# ndufs2 – NADH dehydrogenase [ubiquinone] iron-sulfur protein 2, mitochondrial, Danio rerio [F1Q4N4]

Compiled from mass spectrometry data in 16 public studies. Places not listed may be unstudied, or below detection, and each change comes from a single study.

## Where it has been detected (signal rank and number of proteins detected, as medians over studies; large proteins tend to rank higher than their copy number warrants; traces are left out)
- ventricle; no. 160 of 5000 (1 study)
- atrium; no. 210 of 5300 (1 study)
- heart atrium; no. 130 of 830 (1 study)
- heart; no. 330 of 1200 (1 study)
- gastrointestinal tract; no. 400 of 1700 (1 study)
- larval trunk; no. 750 of 5700 (1 study)
- sperm; no. 710 of 4700 (1 study)
- liver; no. 620 of 3000 (2 studies, 370 to 860)
- heart ventricle; no. 280 of 440 (1 study)
- PAC2 cells; no. 1100 of 6400 (1 study)
- testis; no. 520 of 1100 (1 study)
- embryo; no. 1100 of 3800 (1 study)
- eye; no. 1000 of 2700 (1 study)
- larva; no. 730 of 1300 (1 study)
- endothelial cells; no. 900 of 2000 (1 study)

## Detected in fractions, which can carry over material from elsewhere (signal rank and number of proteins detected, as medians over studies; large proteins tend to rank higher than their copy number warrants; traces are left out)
- skeletal muscle, mitochondria; no. 95 of 1100 (1 study)
- retina photoreceptors, outer segments; no. 240 of 1000 (1 study)

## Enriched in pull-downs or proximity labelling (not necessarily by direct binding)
- AHA-labeled (4 mM, 48 h) vs unlabeled control, in BONCAT (DBCO-agarose click) pull-downs from whole zebrafish larvae: 3.7-fold (n=3)